Title: rig, Gem-associated protein 5 in Drosophila melanogaster [Q86BY9]

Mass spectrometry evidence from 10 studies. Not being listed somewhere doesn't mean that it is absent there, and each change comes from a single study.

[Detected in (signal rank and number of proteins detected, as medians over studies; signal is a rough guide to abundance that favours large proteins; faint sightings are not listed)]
* embryo [rank 460 of 1600 (1 study)]
* preblastoderm embryo extract [rank 600 of 2500 (1 study)]
* S2R+ cells [rank 1200 of 4200 (1 study)]
* whole body [rank 2000 of 5100 (2 studies, 1100 to 2900)]
* testis [rank 3900 of 5700 (1 study)]

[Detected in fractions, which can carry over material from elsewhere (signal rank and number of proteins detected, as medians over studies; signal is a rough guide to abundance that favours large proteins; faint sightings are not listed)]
* embryo, nucleus [rank 640 of 3600 (1 study)]

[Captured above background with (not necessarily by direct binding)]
* anti-GFP pull-downs from 0-2 h Drosophila melanogaster embryos expressing cytoplasmic GFP | GFP-Aub pull-down vs GFP alone | 5.2x (n=4)
* anti-GFP pull-downs from 0-2 h Drosophila melanogaster embryos expressing cytoplasmic GFP | GFP-Aub pull-down in oskar mutant embryos vs GFP alone | 7.2x (n=4)
* oligo-dT polyA+ RNA pull-downs from Drosophila S2 cells | UV crosslinked vs non-crosslinked | 3.4x (n=3)
* nucleic acid affinity pull-downs from lysates of whole Drosophila melanogaster flies | 5' cap0 dsRNA vs 5' hydroxyl dsRNA | 18x (n=3)